== TG 18:0_42:9 ==

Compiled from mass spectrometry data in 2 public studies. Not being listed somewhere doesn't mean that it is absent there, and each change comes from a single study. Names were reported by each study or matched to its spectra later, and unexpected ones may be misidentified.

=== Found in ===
* liver (Mus musculus) [1 study]
* liver tumor (Mus musculus) [1 study]

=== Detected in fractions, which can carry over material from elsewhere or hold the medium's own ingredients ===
* SH-SY5Y cells, endolysosomes (Homo sapiens) [1 study]

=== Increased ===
* high fat diet vs control diet, both PBS injected, in liver of adult male C57BL/6N mice: 7.1× (n=4)
* tumor vs adjacent liver, high fat diet with diethylnitrosamine, in hepatocellular carcinoma tumor tissue of adult male C57BL/6N mice vs liver of adult male C57BL/6N mice: 4× (n=4)